tsn-1 (Staphylococcal nuclease domain-containing protein 1), Caenorhabditis elegans

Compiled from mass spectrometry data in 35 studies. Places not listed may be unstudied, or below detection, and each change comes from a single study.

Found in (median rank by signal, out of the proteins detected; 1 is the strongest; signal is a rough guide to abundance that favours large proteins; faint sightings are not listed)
  larva | #25 of 3300 (1 study)
  intestine | #37 of 2100 (1 study)
  whole animal | #56 of 4300 (5 studies, 27 to 340)
  dauer larva | #51 of 3100 (1 study)
  young adult | #60 of 3000 (4 studies, 25 to 95)
  embryo | #65 of 1900 (1 study)
  L4 larva | #77 of 1700 (1 study)
  gonad | #100 of 2500 (1 study)
  whole organism | #160 of 4100 (6 studies, 83 to 210)
  whole body | #140 of 1800 (9 studies, middle half 86 to 170)
  adult worm | #200 of 2100 (1 study)
  whole body (Caenorhabditis elegans with Salmonella enterica) | #83 of 320 (1 study)
  germline | #150 of 720 (1 study)
  whole worm | #270 of 1400 (1 study)

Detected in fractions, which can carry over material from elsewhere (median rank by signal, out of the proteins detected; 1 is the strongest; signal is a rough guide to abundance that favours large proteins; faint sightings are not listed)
  whole-animal lysate, insoluble fraction | #33 of 2700 (1 study)
  whole animal, insoluble fraction | #61 of 3900 (1 study)
  larva, soluble fraction | #37 of 790 (1 study)
  whole-animal lysate, soluble fraction | #120 of 4000 (1 study)
  whole animal, polysomes | #160 of 2900 (1 study)

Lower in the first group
  adult day 10 vs adult day 1 — single whole adult Caenorhabditis elegans worms — 2.7x (n=10)
  adult day 5 vs adult day 1 — single whole adult Caenorhabditis elegans worms — 1.9x (n=11)
  day 6 vs day 0, wild type — insoluble protein aggregates from Caenorhabditis elegans — 1.7x (n=3)
  day 5 vs day 1 of adulthood, wild type — whole adult C. elegans worms — 1.9x (n=4)
  day 15 vs day 1 of adulthood, wild type — whole adult C. elegans worms — 2.2x (n=4)
  adult day 12 vs adult day 2, both control RNAi — whole adult Caenorhabditis elegans worms fed E. coli HT115 — 1.7x (n=5)

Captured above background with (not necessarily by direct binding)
  gld-1::gfp mRNA pulldown vs no-target control — RNA pull-downs from UV-crosslinked young adult Caenorhabditis elegans lysates — 2.1x (n=3)
  gld-1 mRNA pulldown vs no-target control — RNA pull-downs of endogenous transcripts from UV-crosslinked young adult Caenorhabditis elegans N2 lysates — 13x (n=2)
  UV-crosslinked vs non-crosslinked oligo(dT) capture, wild type — oligo(dT) pull-downs from young adult wild-type Caenorhabditis elegans worms — 59x (n=2)
  UV-crosslinked vs non-crosslinked oligo(dT) capture, vhl-1(ok161) mutant — oligo(dT) pull-downs from young adult vhl-1(ok161) mutant Caenorhabditis elegans worms — 6.8x (n=2)

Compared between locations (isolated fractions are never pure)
  gonad vs intestine, single-worm tissue — Caenorhabditis elegans — 2.3x lower (n=6)
  gonad vs intestine, tissue pooled from five worms — Caenorhabditis elegans — 3.2x lower (n=4)
  gonad vs intestine — Caenorhabditis elegans — 3.4x lower (n=3)